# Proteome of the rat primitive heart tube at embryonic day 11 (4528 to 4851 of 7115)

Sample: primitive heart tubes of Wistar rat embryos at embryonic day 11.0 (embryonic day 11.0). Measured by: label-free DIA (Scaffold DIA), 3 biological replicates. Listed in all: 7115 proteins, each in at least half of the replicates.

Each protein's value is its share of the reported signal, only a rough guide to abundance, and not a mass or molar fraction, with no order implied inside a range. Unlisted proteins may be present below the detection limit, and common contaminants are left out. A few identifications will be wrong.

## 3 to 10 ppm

| Gene | Description |
| --- | --- |
| A0A0G2JVI3 | Uncharacterized protein |
| A0JPQ7 | Uncharacterized protein C19orf47 homolog |
| Abcb8 | Mitochondrial potassium channel ATP-binding subunit |
| Abcg2 | Broad substrate specificity ATP-binding cassette transporter ABCG2 |
| Abhd6 | Monoacylglycerol lipase ABHD6 |
| Abitram | Actin-binding transcription modulator |
| Acbd5 | Acyl-CoA-binding domain-containing protein 5 |
| Acvr1 | Activin receptor type-1 |
| Adat1 | Adenosine deaminase, tRNA-specific 1 |
| Agap1 | ArfGAP with GTPase domain, ankyrin repeat and PH domain 1 |
| Agt | Angiotensinogen |
| Akap5 | A-kinase anchor protein 5 |
| Akirin2 | Akirin-2 |
| Alg11 | GDP-Man:Man(3)GlcNAc(2)-PP-Dol alpha-1,2-mannosyltransferase |
| Alkbh3 | Alpha-ketoglutarate-dependent dioxygenase alkB homolog 3 |
| Ambp | Protein AMBP |
| Amz2 | Archaemetzincin-2 |
| Angptl2 | Angiopoietin-like 2 |
| Ankrd46 | Ankyrin repeat domain-containing protein 46 |
| Ankzf1 | tRNA endonuclease ANKZF1 |
| Apba3 | Amyloid-beta A4 precursor protein-binding family A member 3 |
| Apc | Adenomatous polyposis coli protein |
| Arhgap18 | Rho GTPase activating protein 18 (Predicted), isoform CRA_a |
| Arhgef10 | Rho guanine nucleotide exchange factor 10 |
| Arl2bp | ADP-ribosylation factor-like protein 2-binding protein |
| Art3 | NAD(P)(+)--arginine ADP-ribosyltransferase |
| Asb2 | Ankyrin repeat and SOCS box protein 2 |
| Asrgl1 | Isoaspartyl peptidase/L-asparaginase |
| Atp6ap1 | V-type proton ATPase subunit S1 |
| Aven | Apoptosis and caspase activation inhibitor |
| Avl9 | AVL9 cell migration-associated |
| Bcl2l13 | BCL2-like 13 |
| Bcl9 | BCL9, transcription coactivator |
| Bgn | Biglycan |
| Bloc1s5 | Biogenesis of lysosome-related organelles complex 1 subunit 5 |
| Brat1 | BRCA1-associated ATM activator 1 |
| Brix1 | Ribosome biogenesis protein BRX1 homolog |
| C5 | Complement C5 |
| Cacng6 | Voltage-dependent calcium channel gamma-6 subunit |
| Camk2a | Calcium/calmodulin-dependent protein kinase type II subunit alpha |
| Cant1 | Soluble calcium-activated nucleotidase 1 |
| Cars2 | Cysteinyl-tRNA synthetase |
| Casc3 | Protein CASC3 |
| Cc2d1a | Coiled-coil and C2 domain-containing protein 1A |
| Ccdc134 | Coiled-coil domain-containing protein 134 |
| Cdc42bpa | Serine/threonine-protein kinase MRCK alpha |
| Cdc42ep4 | CDC42 effector protein (Rho GTPase binding) 4 (Predicted), isoform CRA_a |
| Cdca2 | Cell division cycle-associated 2 |
| Cdkal1 | CDK5 regulatory subunit-associated protein 1-like 1 |
| Cep135 | Centrosomal protein 135 |
| Cers2 | Ceramide synthase 2 |
| Chd3 | DNA helicase |
| Chst14 | Carbohydrate sulfotransferase |
| Churc1 | Protein Churchill |
| Ciz1 | CDKN1A interacting zinc finger protein 1 (Predicted), isoform CRA_a |
| Clcn6 | Chloride channel protein |
| Cnot6 | CCR4-NOT transcription complex subunit 6 |
| Coasy | Coenzyme A synthase |
| Cog2 | Component of oligomeric Golgi complex 2 |
| Col5a2 | Collagen type V alpha 2 chain |
| Cpeb4 | Cytoplasmic polyadenylation element-binding protein 4 |
| Crot | Peroxisomal carnitine O-octanoyltransferase |
| Crp | C-reactive protein |
| Crtc1 | CREB-regulated transcription coactivator 1 |
| Ctu2 | Cytoplasmic tRNA 2-thiolation protein 2 |
| Cwc25 | CWC25 spliceosome-associated protein homolog |
| Cyth2 | Cytohesin-2 |
| D3ZEN2 | Gp_dh_C domain-containing protein |
| Daxx | Death domain-associated protein 6 |
| Dcaf11 | DDB1- and CUL4-associated factor 11 |
| Dcaf5 | DDB1 and CUL4-associated factor 5 |
| Dcaf6 | DDB1 and CUL4-associated factor 6 |
| Dip2c | Disco-interacting protein 2 homolog C |
| Dnajc19 | DnaJ heat shock protein family (Hsp40) member C19 |
| Dnal1 | Dynein axonemal light chain 1 |
| Dvl3 | Dishevelled segment polarity protein 3 |
| Eapp | E2F-associated phosphoprotein |
| Ecd | Ecdysoneless cell cycle regulator |
| Ecm1 | Extracellular matrix protein 1 |
| Efnb1 | Ephrin-B1 |
| Eif2ak2 | Interferon-induced, double-stranded RNA-activated protein kinase |
| Elf2 | E74-like ETS transcription factor 2 |
| Elmod2 | ELMO domain-containing 2 |
| Elocl1 | Elongin-C |
| Ephb4 | Receptor protein-tyrosine kinase |
| Epn1 | Epsin-1 |
| Epn2 | Epsin-2 |
| Eps8 | Epidermal growth factor receptor kinase substrate 8 |
| Erbin | Erbb2-interacting protein |
| Ercc2 | General transcription and DNA repair factor IIH helicase subunit XPD |
| Ess2 | DiGeorge syndrome critical region gene 14 |
| Exosc3 | Exosome component 3 |
| F12 | Coagulation factor XII |
| Faap100 | FA core complex-associated protein 100 |
| Fem1a | Protein fem-1 homolog A |
| Foxred1 | FAD-dependent oxidoreductase domain containing 1 |
| Fuca1 | Tissue alpha-L-fucosidase |
| Fv1 | Friend virus susceptibility 1 |
| Gata5 | GATA-binding protein 5 |
| Ggh | Gamma-glutamyl hydrolase |
| Git2 | ARF GTPase-activating protein GIT2 |
| Gja1 | Gap junction alpha-1 protein |
| Gmeb1 | Glucocorticoid modulatory element-binding protein 1 |
| Golph3l | Golgi phosphoprotein 3-like |
| Gon4l | GON-4-like protein |
| Gpalpp1 | GPALPP motifs-containing protein 1 |
| Gpatch8 | G patch domain-containing 8 |
| Gpc6 | Glypican 6 |
| Gps2 | G protein pathway suppressor 2 |
| Gspt2 | G1 to S phase transition 2 |
| Gtf2h2 | General transcription factor IIH subunit 2 |
| Guf1 | Translation factor GUF1, mitochondrial |
| Gzmb | Granzyme B |
| Haus1 | HAUS augmin-like complex subunit 1 |
| Heatr5b | HEAT repeat-containing 5B |
| Hs2st1 | Heparan sulfate 2-O-sulfotransferase 1 |
| Hyi | Putative hydroxypyruvate isomerase |
| Ift56 | Intraflagellar transport protein 56 |
| Ikbkb | Inhibitor of nuclear factor kappa-B kinase subunit beta |
| Inava | Innate immunity activator |
| Inpp5a | Inositol polyphosphate-5-phosphatase A |
| Insr | Insulin receptor |
| Ints14 | Integrator complex subunit 14 |
| Itga3 | Integrin alpha 3 variant B |
| Itsn2 | Intersectin 2 |
| Jmjd1c | Jumonji domain-containing 1C |
| Katna1 | Katanin p60 ATPase-containing subunit A1 |
| Katnal1 | Katanin p60 ATPase-containing subunit A-like 1 |
| Katnb1 | Katanin p80 WD40 repeat-containing subunit B1 |
| Kbtbd2 | Kelch repeat and BTB (POZ) domain containing 2 (Predicted), isoform CRA_a |
| Kctd3 | Potassium channel tetramerisation domain containing 3 |
| Kdm4a | [Histone H3]-trimethyl-L-lysine(9) demethylase |
| Kdm5a | [Histone H3]-trimethyl-L-lysine(4) demethylase |
| Kdm5d | [Histone H3]-trimethyl-L-lysine(4) demethylase |
| Kif7 | Kinesin family member 7 |
| Klhdc2 | Kelch domain-containing protein 2 |
| Klhl4 | Kelch-like family member 4 |
| Kmt2a | Histone-lysine N-methyltransferase |
| Lgals3 | Galectin-3 |
| LOC100910067 | Bis(5'-nucleosyl)-tetraphosphatase [asymmetrical] |
| LOC100912042 | Surfeit 2 |
| Lonp2 | Lon protease homolog 2, peroxisomal |
| Lrrc1 | Leucine-rich repeat-containing 1 |
| Lrwd1 | Leucine-rich repeat and WD repeat-containing protein 1 |
| Lss | Lanosterol synthase |
| Lyrm2 | LYR motif-containing protein 2 |
| Mad2l1bp | MAD2L1-binding protein |
| Map2k3 | Dual-specificity mitogen-activated protein kinase kinase 3-like |
| Mb21d2 | Mab-21 domain-containing 2 |
| Mcrs1 | Microspherule protein 1 |
| Med15 | Mediator of RNA polymerase II transcription subunit 15 |
| Med30 | Mediator complex subunit 30 |
| Mef2d | Myocyte-specific enhancer factor 2D |
| Mmp2 | 72 kDa type IV collagenase |
| Mrpl14 | Large ribosomal subunit protein uL14m |
| Mrpl3 | Large ribosomal subunit protein uL3m |
| Mrpl48 | Mitochondrial ribosomal protein L48 |
| Mrps24 | Mitochondrial ribosomal protein S24 |
| Msantd4 | Myb/SANT-like DNA-binding domain-containing protein 4 |
| Msmo1 | Methylsterol monooxygenase 1 |
| Mtfp1 | Mitochondrial 18 kDa protein |
| Mthfr | Methylenetetrahydrofolate reductase |
| Mtmr1 | Phosphatidylinositol-3,5-bisphosphate 3-phosphatase |
| Mtmr2 | Phosphatidylinositol-3,5-bisphosphate 3-phosphatase |
| Mtmr7 | Phosphatidylinositol-3-phosphate phosphatase |
| Mtpap | Mitochondrial poly(A) polymerase |
| Myh3 | Myosin-3 |
| Myh7b | Myosin heavy chain 7B |
| Ncapd3 | Condensin-2 complex subunit D3 |
| Necap2 | Adaptin ear-binding coat-associated protein 2 |
| Nfyc | Nuclear transcription factor Y subunit gamma |
| Nme3 | Nucleoside diphosphate kinase |
| Nol7 | Nucleolar protein 7 |
| Npc1 | NPC intracellular cholesterol transporter 1 |
| Nr2c2 | Nuclear receptor subfamily 2 group C member 2 |
| Nrm | Nurim |
| Nsd3 | Nuclear receptor-binding SET domain protein 3 |
| Nudt1 | Oxidized purine nucleoside triphosphate hydrolase |
| Nudt2 | Bis(5'-nucleosyl)-tetraphosphatase [asymmetrical] |
| Nupl2 | Nucleoporin-like 2 |
| Ogfod1 | 2-oxoglutarate and iron-dependent oxygenase domain-containing protein 1 |
| Ogfod3 | 2-oxoglutarate and iron-dependent oxygenase domain-containing protein 3 |
| Osgepl1 | tRNA N6-adenosine threonylcarbamoyltransferase, mitochondrial |
| Pacs2 | Phosphofurin acidic cluster sorting protein 2 |
| Pacsin3 | Protein kinase C and casein kinase substrate in neurons 3 |
| Pafah2 | Platelet-activating factor acetylhydrolase 2, cytoplasmic |
| Pan2 | PAN2-PAN3 deadenylation complex catalytic subunit Pan2 |
| Parp2 | Poly [ADP-ribose] polymerase |
| Pask | PAS domain containing serine/threonine kinase, isoform CRA_a |
| Paxip1 | PAX transactivation activation domain-interacting protein |
| Pcdh1 | Protocadherin 1 |
| Pcgf2 | Pcgf2 protein |
| Pdf | Peptide deformylase |
| Pdp1 | [Pyruvate dehydrogenase [acetyl-transferring]]-phosphatase 1, mitochondrial |
| Pecr | Peroxisomal trans-2-enoyl-CoA reductase |
| Pex1 | Peroxin-1 |
| Pex3 | Peroxisomal biogenesis factor 3 |
| Phldb2 | Pleckstrin homology-like domain, family B, member 2 |
| Phrf1 | PHD and RING finger domain-containing protein 1 |
| Pias4 | Pias4 protein |
| Pigo | GPI ethanolamine phosphate transferase 3 |
| Plekhf1 | Pleckstrin homology domain-containing family F member 1 |
| Plpp3 | Phospholipid phosphatase 3 |
| Ppp1r21 | Coiled-coil domain-containing protein 128 |
| Ppp1r3a | Protein phosphatase 1, regulatory subunit 3A |
| Ppp1r9a | Neurabin-1 |
| Ppp6c | Serine/threonine-protein phosphatase 6 catalytic subunit |
| Ppt2 | Lysosomal thioesterase PPT2 |
| Prcp | Prolylcarboxypeptidase |
| Prkab1 | 5'-AMP-activated protein kinase subunit beta-1 |
| Prkca | Protein kinase C alpha type |
| Prodh1 | Proline dehydrogenase |
| Prpf40b | Pre-mRNA-processing factor 40 homolog B |
| Psmg3 | Proteasome assembly chaperone 3 |
| Ptov1 | Prostate tumor-overexpressed gene 1 protein homolog |
| Pwwp3a | PWWP domain-containing DNA repair factor 3A |
| R3hdm2 | R3H domain-containing 2 |
| Rab3il1 | Guanine nucleotide exchange factor for Rab-3A |
| Rabac1 | Prenylated Rab acceptor protein 1 |
| Rabif | Guanine nucleotide exchange factor MSS4 |
| Rad1 | RAD1 checkpoint DNA exonuclease |
| Rapgef1 | Rap guanine nucleotide exchange factor 1 |
| Rbm45 | RNA-binding protein 45 |
| Rcbtb2 | RCC1 and BTB domain-containing protein 2 |
| Rchy1 | Ring finger and CHY zinc finger domain containing 1, isoform CRA_b |
| Recql5 | ATP-dependent DNA helicase Q5 |
| Reep4 | Receptor expression-enhancing protein 4 |
| Rfx3 | Regulatory factor X3 |
| RGD1310352 | Similar to HTGN29 protein |
| RGD1562230 | RGD1562230 protein |
| Riok3 | Serine/threonine-protein kinase RIO3 |
| Rlf | RLF zinc finger |
| Rlim | Ring finger protein 12 |
| Rmdn1 | Regulator of microtubule dynamics protein 1 |
| Rmdn3 | Regulator of microtubule dynamics protein 3 |
| Rmnd1 | Required for meiotic nuclear division 1 homolog |
| Rnf220 | Ring finger protein 220 |
| Rpusd4 | Pseudouridylate synthase RPUSD4, mitochondrial |
| Rsbn1 | Round spermatid basic protein 1 |
| Rtf2 | Replication termination factor 2 |
| Sass6 | Spindle assembly abnormal protein 6 homolog |
| Sbf1 | SET-binding factor 1 |
| Scpep1 | Retinoid-inducible serine carboxypeptidase |
| Sema4b | Semaphorin 4B |
| Serinc1 | Serine incorporator 1 |
| Setd7 | Histone-lysine N-methyltransferase SETD7 |
| Sh3glb2 | Endophilin-B2 |
| Ska3 | SKA complex subunit 3 |
| Slc22a17 | Solute carrier family 22 member 17 |
| Slc30a9 | Solute carrier family 30 member 9 |
| Slc35a1 | Solute carrier family 35 member A1 |
| Slc39a10 | Solute carrier family 39 (Zinc transporter), member 10 (Predicted), isoform CRA_a |
| Slc44a2 | Choline transporter-like protein 2 |
| Slit2 | Slit homolog 2 protein |
| Smad4 | Mothers against decapentaplegic homolog 4 |
| Smap2 | Small ArfGAP2 |
| Smpx | Small muscular protein |
| Smtn | RCG35999, isoform CRA_a |
| Snrpg | Small nuclear ribonucleoprotein G |
| Snupn | Snurportin-1 |
| Snx15 | Sorting nexin-15 |
| Snx3 | Sorting nexin-3 |
| Snx30 | Sorting nexin-30 |
| Soga1 | Suppressor of glucose, autophagy-associated 1 |
| Sorbs3 | Sorbin and SH3 domain containing 3, isoform CRA_b |
| Spata13 | Spermatogenesis-associated 13 |
| Sptlc1 | Serine palmitoyltransferase 1 |
| Sra1 | Steroid receptor RNA activator 1 |
| Srgap1 | SLIT-ROBO Rho GTPase-activating protein 1 |
| St3gal1 | ST3 beta-galactoside alpha-2,3-sialyltransferase 1 |
| Sv2a | Synaptic vesicle glycoprotein 2A |
| Synj1 | Synaptojanin-1 |
| Taf2 | Transcription initiation factor TFIID 150 kDa subunit |
| Tagln3 | Transgelin-3 |
| Tbc1d1 | TBC1 domain family member 1 |
| Tbc1d9b | Similar to TBC1 domain family, member 8 |
| Tbx20 | T-box 20 (Predicted), isoform CRA_d |
| Tcp11l1 | T-complex 11-like 1 |
| Tgfb2 | Transforming growth factor beta-2 proprotein |
| Thoc1 | THO complex subunit 1 |
| Timm29 | Translocase of inner mitochondrial membrane 29 |
| Tjp3 | Tight junction protein 3 |
| Tlk1 | Tousled-like kinase 1 |
| Tlk2 | Tousled-like kinase 2 |
| Tmem65 | Transmembrane protein 65 |
| Tmem87a | Transmembrane protein 87A |
| Tram1 | Translocating chain-associated membrane protein 1 |
| Trappc13 | Trafficking protein particle complex subunit 13 |
| Trim35 | E3 ubiquitin-protein ligase TRIM35 |
| Trim41 | Tripartite motif-containing 41 |
| Trim44 | Tripartite motif-containing protein 44 |
| Trub1 | Pseudouridylate synthase TRUB1 |
| Ttc9c | Tetratricopeptide repeat protein 9C |
| Ttf1 | Similar to RNA polymerase I transcription termination factor 1 (Predicted), isoform CRA_b |
| Tubb1 | Tubulin beta chain |
| Tubgcp4 | Gamma-tubulin complex component |
| Twistnb | TWIST neighbor |
| Txnip | Thioredoxin-interacting protein |
| Ubn1 | Ubinuclein 1 |
| Ufsp2 | Ufm1-specific protease 2 |
| Usf1 | Transcription factor USF-1 |
| Usp25 | Ubiquitin specific protease 25 (Predicted) |
| Usp38 | Ubiquitin-specific peptidase 38 |
| Utp23 | Similar to RIKEN cDNA D530033C11 (Predicted), isoform CRA_b |
| Vamp3 | Vesicle-associated membrane protein 3 |
| Vasn | Vasorin |
| Vipas39 | Spermatogenesis-defective protein 39 homolog |
| Vps18 | Vacuolar protein sorting-associated protein 18 homolog |
| Wasf1 | Actin-binding protein WASF1 |
| Wdr19 | WD repeat domain 19 |
| Wdr59 | WD repeat domain 59 |
| Xpo6 | Exportin 6 |
| Yipf5 | Protein YIPF5 |
| Ypel5 | Protein yippee-like |
| Zdhhc6 | Palmitoyltransferase |
| Zfand1 | Uncharacterized protein RGD1309519_predicted |
| Zkscan3 | Zinc finger with KRAB and SCAN domains 3 |
| Zmpste24 | CAAX prenyl protease |
| Znf24 | Zinc finger protein 24 |
| Znf384 | Zinc finger protein 384 |
| Znf622 | Cytoplasmic 60S subunit biogenesis factor ZNF622 |
| Znf768 |  |
| Znf830 | Zinc finger protein 830 |
| Zswim8 | Zinc finger, SWIM-type-containing 8 |